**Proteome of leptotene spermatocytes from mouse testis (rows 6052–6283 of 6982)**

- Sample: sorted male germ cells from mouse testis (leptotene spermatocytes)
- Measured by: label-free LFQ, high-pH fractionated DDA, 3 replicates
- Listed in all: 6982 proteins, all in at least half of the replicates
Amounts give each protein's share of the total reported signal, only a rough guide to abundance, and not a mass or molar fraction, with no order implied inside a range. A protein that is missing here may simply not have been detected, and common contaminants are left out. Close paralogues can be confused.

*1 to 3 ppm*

| gene | accession | protein |
| --- | --- | --- |
| Abcc10 | Q8R4P9 | ATP-binding cassette sub-family C member 10 |
| Abhd6 | Q8R2Y0 | Monoacylglycerol lipase ABHD6 |
| Acap2 | Q6ZQK5 | Arf-GAP with coiled-coil, ANK repeat and PH domain-containing protein 2 |
| Acox3 | Q9EPL9 | Peroxisomal acyl-coenzyme A oxidase 3 |
| Adat3 | Q6PAT0 | Probable inactive tRNA-specific adenosine deaminase-like protein 3 |
| Aldh3a1 | P47739 | Aldehyde dehydrogenase, dimeric NADP-preferring |
| Als2cl | Q60I26 | ALS2 C-terminal-like protein |
| Ankrd11 | E9Q4F7 | Ankyrin repeat domain-containing protein 11 |
| Ap1s3 | Q7TN05 | AP-1 complex subunit sigma-3 |
| Apbb1 | Q9QXJ1 | Amyloid beta precursor protein binding family B member 1 |
| Arhgap23 | Q69ZH9 | Rho GTPase-activating protein 23 |
| Arhgef17 | Q80U35 | Rho guanine nucleotide exchange factor 17 |
| Arl2bp | Q9D385 | ADP-ribosylation factor-like protein 2-binding protein |
| Arl6ip5 | Q8R5J9 | PRA1 family protein 3 |
| Atp6v1e2 | Q9D593 | V-type proton ATPase subunit E 2 |
| Bap1 | Q99PU7 | Ubiquitin carboxyl-terminal hydrolase BAP1 |
| Bcl9 | Q9D219 | B-cell CLL/lymphoma 9 protein |
| Bcr | Q6PAJ1 | Breakpoint cluster region protein |
| Bnc1 | O35914 | Zinc finger protein basonuclin-1 |
| Bphl | Q8R164 | Serine hydrolase BPHL |
| Brd9 | Q3UQU0 | Bromodomain-containing protein 9 |
| Btrc | Q3ULA2 | F-box/WD repeat-containing protein 1A |
| C2cd3 | Q52KB6 | C2 domain-containing protein 3 |
| Ca2 | P00920 | Carbonic anhydrase 2 |
| Cables2 | Q8K3M5 | CDK5 and ABL1 enzyme substrate 2 |
| Cage1 | Q5IR70 | Cancer-associated gene 1 protein homolog |
| Camk1d | Q8BW96 | Calcium/calmodulin-dependent protein kinase type 1D |
| Catsperz | Q9CQP8 | Cation channel sperm-associated auxiliary subunit zeta |
| Cbx7 | Q8VDS3 | Chromobox protein homolog 7 |
| Ccdc171 | E9Q1U1 | Coiled-coil domain-containing protein 171 |
| Cdc42ep1 | Q91W92 | Cdc42 effector protein 1 |
| Cdkn2a | Q64364 | Tumor suppressor ARF |
| Cdnf | Q8CC36 | Cerebral dopamine neurotrophic factor |
| Cenatac | Q4VA36 | Centrosomal AT-AC splicing factor |
| Cend1 | Q9JKC6 | Cell cycle exit and neuronal differentiation protein 1 |
| Cep44 | Q5HZK1 | Centrosomal protein of 44 kDa |
| Cep63 | Q3UPP8 | Centrosomal protein of 63 kDa |
| Chn2 | Q80XD1 | Beta-chimaerin |
| Clk2 | O35491 | Dual specificity protein kinase CLK2 |
| Cnnm2 | Q3TWN3 | Metal transporter CNNM2 |
| Copz2 | Q9JHH9 | Coatomer subunit zeta-2 |
| Csnk1e | Q9JMK2 | Casein kinase I isoform epsilon |
| Cstpp1 | Q8BHR8 | Centriolar satellite-associated tubulin polyglutamylase complex regulator 1 |
| Cuedc2 | Q9CXX9 | CUE domain-containing protein 2 |
| Cyb5r2 | Q3KNK3 | NADH-cytochrome b5 reductase 2 |
| Dennd5a | Q6PAL8 | DENN domain-containing protein 5A |
| Dmac2 | Q9D7K5 | Distal membrane-arm assembly complex protein 2 |
| Dnai4 | E9PYY5 | Dynein axonemal intermediate chain 4 |
| Dnajb3 | O35723 | DnaJ homolog subfamily B member 3 |
| Dnajb9 | Q9QYI6 | DnaJ homolog subfamily B member 9 |
| Dst | Q91ZU6 | Dystonin |
| Dusp14 | Q9JLY7 | Dual specificity protein phosphatase 14 |
| Dzank1 | Q8C008 | Double zinc ribbon and ankyrin repeat-containing protein 1 |
| Ece1 | Q4PZA2 | Endothelin-converting enzyme 1 |
| Echdc1 | Q9D9V3 | Ethylmalonyl-CoA decarboxylase |
| Epb41l4b | Q9JMC8 | Band 4.1-like protein 4B |
| Fam241b | Q9D882 | Protein FAM241B |
| Fam50b | Q9WTJ8 | Protein FAM50B |
| Fbxo10 | Q7TQF2 | F-box only protein 10 |
| Fbxo33 | Q8VE08 | F-box only protein 33 |
| Fbxw5 | Q9QXW2 | F-box/WD repeat-containing protein 5 |
| Fdxacb1 | Q3UY23 | Ferredoxin-fold anticodon-binding domain-containing protein 1 homolog |
| Fhip2b | Q80YR2 | FHF complex subunit HOOK-interacting protein 2B |
| Fmr1nb | Q80ZA7 | Fmr1 neighbor protein |
| Fxn | O35943 | Frataxin, mitochondrial |
| Gas2l1 | Q8JZP9 | GAS2-like protein 1 |
| Gatc | Q8CBY0 | Glutamyl-tRNA(Gln) amidotransferase subunit C, mitochondrial |
| Gatm | Q9D964 | Glycine amidinotransferase, mitochondrial |
| Gk5 | Q8BX05 | Glycerol kinase 5 |
| Glis3 | Q6XP49 | Zinc finger protein GLIS3 |
| Gng13 | Q9JMF3 | Guanine nucleotide-binding protein G(I)/G(S)/G(O) subunit gamma-13 |
| Gpr108 | Q91WD0 | Protein GPR108 |
| Gpx7 | Q99LJ6 | Glutathione peroxidase 7 |
| Gramd4 | Q8CB44 | GRAM domain-containing protein 4 |
| Grk5 | Q8VEB1 | G protein-coupled receptor kinase 5 |
| Gsdmd | Q9D8T2 | Gasdermin-D |
| Gse1 | Q3U3C9 | Genetic suppressor element 1 |
| Gstt2 | Q61133 | Glutathione S-transferase theta-2 |
| Gtpbp6 | Q3U6U5 | Putative GTP-binding protein 6 |
| Gusb | P12265 | Beta-glucuronidase |
| Hck | P08103 | Tyrosine-protein kinase HCK |
| Hdhd3 | Q9CYW4 | Haloacid dehalogenase-like hydrolase domain-containing protein 3 |
| Helb | Q6NVF4 | DNA helicase B |
| Hinfp | Q8K1K9 | Histone H4 transcription factor |
| Hras | Q61411 | GTPase HRas |
| Hsd3b1 | P24815 | 3 beta-hydroxysteroid dehydrogenase/Delta 5-->4-isomerase type 1 |
| Icam1 | P13597 | Intercellular adhesion molecule 1 |
| Ids | Q08890 | Iduronate 2-sulfatase |
| Inhba | Q04998 | Inhibin beta A chain |
| Isca1 | Q9D924 | Iron-sulfur cluster assembly 1 homolog, mitochondrial |
| Isoc2a | P85094 | Isochorismatase domain-containing protein 2A |
| Itfg1 | Q99KW9 | T-cell immunomodulatory protein |
| Itgal | P24063 | Integrin alpha-L |
| Kbtbd4 | Q8R179 | Kelch repeat and BTB domain-containing protein 4 |
| Kctd10 | Q922M3 | BTB/POZ domain-containing adapter for CUL3-mediated RhoA degradation protein 3 |
| Kctd12 | Q6WVG3 | BTB/POZ domain-containing protein KCTD12 |
| Kiaa1549 | Q68FD9 | UPF0606 protein KIAA1549 |
| Lcat | P16301 | Phosphatidylcholine-sterol acyltransferase |
| Lcor | Q6ZPI3 | Ligand-dependent corepressor |
| Lcorl | Q3U285 | Ligand-dependent nuclear receptor corepressor-like protein |
| Lipe | P54310 | Hormone-sensitive lipase |
| Lpin1 | Q91ZP3 | Phosphatidate phosphatase LPIN1 |
| Lrp6 | O88572 | Low-density lipoprotein receptor-related protein 6 |
| Lyrm2 | Q8R033 | LYR motif-containing protein 2 |
| Maf1 | Q9D0U6 | Repressor of RNA polymerase III transcription MAF1 homolog |
| Mga | A2AWL7 | MAX gene-associated protein |
| Mink1 | Q9JM52 | Misshapen-like kinase 1 |
| Morc1 | Q9WVL5 | MORC family CW-type zinc finger protein 1 |
| Morc4 | Q8BMD7 | MORC family CW-type zinc finger protein 4 |
| Mpped2 | Q9CZJ0 | Metallophosphoesterase MPPED2 |
| Mrm1 | Q99J25 | rRNA methyltransferase 1, mitochondrial |
| Mterf3 | Q8R3J4 | Transcription termination factor 3, mitochondrial |
| Mtss1 | Q8R1S4 | Protein MTSS 1 |
| Mul1 | Q8VCM5 | Mitochondrial ubiquitin ligase activator of NFKB 1 |
| Naa20 | P61600 | N-alpha-acetyltransferase 20 |
| Naa40 | Q8VE10 | N-alpha-acetyltransferase 40 |
| Ncoa6 | Q9JL19 | Nuclear receptor coactivator 6 |
| Nde1 | Q9CZA6 | Nuclear distribution protein nudE homolog 1 |
| Nectin2 | P32507 | Nectin-2 |
| Neil2 | Q6R2P8 | Endonuclease 8-like 2 |
| Nmnat3 | Q99JR6 | Nicotinamide/nicotinic acid mononucleotide adenylyltransferase 3 |
| Nova1 | Q9JKN6 | RNA-binding protein Nova-1 |
| Nphp3 | Q7TNH6 | Nephrocystin-3 |
| Nr2c1 | Q505F1 | Nuclear receptor subfamily 2 group C member 1 |
| Nudt11/Nudt10 | P0C028 | Diphosphoinositol polyphosphate phosphohydrolase 3-beta |
| Nudt18 | Q3U2V3 | 8-oxo-dGDP phosphatase NUDT18 |
| Osbpl1a | Q91XL9 | Oxysterol-binding protein-related protein 1 |
| Padi4 | Q9Z183 | Protein-arginine deiminase type-4 |
| Pbxip1 | Q3TVI8 | Pre-B-cell leukemia transcription factor-interacting protein 1 |
| Pcbd2 | Q9CZL5 | Pterin-4-alpha-carbinolamine dehydratase 2 |
| Phc3 | Q8CHP6 | Polyhomeotic-like protein 3 |
| Phtf1 | Q9QZ09 | Protein PHTF1 |
| Pi4k2b | Q8CBQ5 | Phosphatidylinositol 4-kinase type 2-beta |
| Piwil4 | Q8CGT6 | Piwi-like protein 4 |
| Pla2g6 | P97819 | 85/88 kDa calcium-independent phospholipase A2 |
| Plekha1 | Q8BUL6 | Pleckstrin homology domain-containing family A member 1 |
| Plgrkt | Q9D3P8 | Plasminogen receptor (KT) |
| Pnldc1 | B2RXZ1 | Poly(A)-specific ribonuclease PNLDC1 |
| Podxl | Q9R0M4 | Podocalyxin |
| Polr3gl | Q8R0C0 | DNA-directed RNA polymerase III subunit RPC7-like |
| Pomgnt1 | Q91X88 | Protein O-linked-mannose beta-1,2-N-acetylglucosaminyltransferase 1 |
| Ppp2r3c | Q9JK24 | Serine/threonine-protein phosphatase 2A regulatory subunit B'' subunit gamma |
| Prorp | Q8JZY4 | Mitochondrial ribonuclease P catalytic subunit |
| Prss41 | Q920S2 | Serine protease 41 |
| Prss42 | Q8VIF2 | Serine protease 42 |
| Ptn | P63089 | Pleiotrophin |
| Ptpn13 | Q64512 | Tyrosine-protein phosphatase non-receptor type 13 |
| Ptpn9 | O35239 | Tyrosine-protein phosphatase non-receptor type 9 |
| Ptrh1 | Q8BW00 | Probable peptidyl-tRNA hydrolase |
| Pvalb | P32848 | Parvalbumin alpha |
| Pwwp3b | Q4VA55 | PWWP domain-containing DNA repair factor 3B |
| Pxylp1 | Q8BHA9 | 2-phosphoxylose phosphatase 1 |
| Q8BN57 | Q8BN57 | Protein C3orf33 homolog |
| Q9CQ90 | Q9CQ90 | Uncharacterized protein C9orf85 homolog |
| Q9QXA1 | Q9QXA1 |  |
| Rad51b | O35719 | DNA repair protein RAD51 homolog 2 |
| Rassf1 | Q99MK9 | Ras association domain-containing protein 1 |
| Rbm15b | Q6PHZ5 | Putative RNA-binding protein 15B |
| Rc3h2 | P0C090 | Roquin-2 |
| Rfx5 | Q9JL61 | DNA-binding protein Rfx5 |
| Rhbdd3 | Q8BP97 | Rhomboid domain-containing protein 3 |
| Riok2 | Q9CQS5 | Serine/threonine-protein kinase RIO2 |
| Rmnd5b | Q91YQ7 | E3 ubiquitin-protein transferase RMND5B |
| Rpusd1 | Q8VCZ8 | RNA pseudouridylate synthase domain-containing protein 1 |
| Rsl24d1 | Q99L28 | Probable ribosome biogenesis protein RLP24 |
| S100a4 | P07091 | Protein S100-A4 |
| Sanbr | Q68FF0 | SANT and BTB domain regulator of class switch recombination |
| Sap25 | Q1EHW4 | Histone deacetylase complex subunit SAP25 |
| Sdcbp2 | Q99JZ0 | Syntenin-2 |
| Septin14 | Q9DA97 | Septin-14 |
| Septin9 | Q80UG5 | Septin-9 |
| Sfxn1 | Q99JR1 | Sideroflexin-1 |
| Slc25a19 | Q9DAM5 | Mitochondrial thiamine pyrophosphate carrier |
| Slc25a40 | Q8BGP6 | Mitochondrial glutathione transporter SLC25A40 |
| Slc27a3 | O88561 | Long-chain fatty acid transport protein 3 |
| Slc30a4 | O35149 | Probable proton-coupled zinc antiporter SLC30A4 |
| Slc35a2 | Q9R0M8 | UDP-galactose translocator |
| Slc9b1 | Q8C0X2 | Sodium/hydrogen exchanger 9B1 |
| Slx4 | Q6P1D7 | Structure-specific endonuclease subunit SLX4 |
| Smn1 | P97801 | Survival motor neuron protein |
| Snapc3 | Q9D2C9 | snRNA-activating protein complex subunit 3 |
| Snta1 | Q61234 | Alpha-1-syntrophin |
| Snx11 | Q91WL6 | Sorting nexin-11 |
| Snx13 | Q6PHS6 | Sorting nexin-13 |
| Spaca1 | Q9DA48 | Sperm acrosome membrane-associated protein 1 |
| Spata17 | Q9D552 | Spermatogenesis-associated protein 17 |
| Spata24 | Q6P926 | Spermatogenesis-associated protein 24 |
| Spdya | Q5IBH7 | Speedy protein A |
| Spg21 | Q9CQC8 | Maspardin |
| Spint2 | Q9WU03 | Kunitz-type protease inhibitor 2 |
| Spo11 | Q9WTK8 | Meiotic recombination protein SPO11 |
| Srebf2 | Q3U1N2 | Sterol regulatory element-binding protein 2 |
| Stat5a | P42230 | Signal transducer and activator of transcription 5A |
| Stk11ip | Q3TAA7 | Serine/threonine-protein kinase 11-interacting protein |
| Stk35 | Q80ZW0 | Serine/threonine-protein kinase 35 |
| Tap2 | P36371 | Antigen peptide transporter 2 |
| Tctn2 | Q2MV57 | Tectonic-2 |
| Terb1 | Q8C0V1 | Telomere repeats-binding bouquet formation protein 1 |
| Terb2 | Q9D494 | Telomere repeats-binding bouquet formation protein 2 |
| Tfcp2l1 | Q3UNW5 | Transcription factor CP2-like protein 1 |
| Tfdp1 | Q08639 | Transcription factor Dp-1 |
| Thg1l | Q9CY52 | Probable tRNA(His) guanylyltransferase |
| Tia1 | P52912 | Cytotoxic granule associated RNA binding protein TIA1 |
| Tmem109 | Q3UBX0 | Voltage-gated monoatomic cation channel TMEM109 |
| Tmem115 | Q9WUH1 | Transmembrane protein 115 |
| Tmem185a/Tmem185b | A2AF53 | Transmembrane protein 185A |
| Tmtc4 | Q8BG19 | Protein O-mannosyl-transferase TMTC4 |
| Tnip1 | Q9WUU8 | TNFAIP3-interacting protein 1 |
| Tnks/Tnks2 | Q6PFX9 | Poly [ADP-ribose] polymerase tankyrase-1 |
| Tprg1l | Q9DBS2 | Tumor protein p63-regulated gene 1-like protein |
| Traf7 | Q922B6 | E3 ubiquitin-protein ligase TRAF7 |
| Trim35 | Q8C006 | E3 ubiquitin-protein ligase TRIM35 |
| Trmt44 | Q9D2Q2 | Probable tRNA (uracil-O(2)-)-methyltransferase |
| Trpc4ap | Q9JLV2 | Short transient receptor potential channel 4-associated protein |
| Tspan33 | Q8R3S2 | Tetraspanin-33 |
| Ttf1 | Q62187 | Transcription termination factor 1 |
| Ube2w | Q8VDW4 | Ubiquitin-conjugating enzyme E2 W |
| Ubxn11 | Q9D572 | UBX domain-containing protein 11 |
| Upp1 | P52624 | Uridine phosphorylase 1 |
| Usp22 | Q5DU02 | Ubiquitin carboxyl-terminal hydrolase 22 |
| Utp23 | Q9CX11 | rRNA-processing protein UTP23 homolog |
| Zbtb44 | Q8R0A2 | Zinc finger and BTB domain-containing protein 44 |
| Zc3h10 | Q8R205 | Zinc finger CCCH domain-containing protein 10 |
| Zfx | P17012 | Zinc finger X-chromosomal protein |
| Zhx3 | Q8C0Q2 | Zinc fingers and homeoboxes protein 3 |
| Zmat5 | Q9CQR5 | Zinc finger matrin-type protein 5 |
| Zmynd19 | Q9CQG3 | Zinc finger MYND domain-containing protein 19 |
| Znf654 | Q9DAU9 | Zinc finger protein 654 |
| Znf672 | Q99LH4 | Zinc finger protein 672 |
| Znf768 | Q8R0T2 | Zinc finger protein 768 |
| Znhit3 | Q9CQK1 | Zinc finger HIT domain-containing protein 3 |
| Zup1 | Q3T9Z9 | Zinc finger-containing ubiquitin peptidase 1 |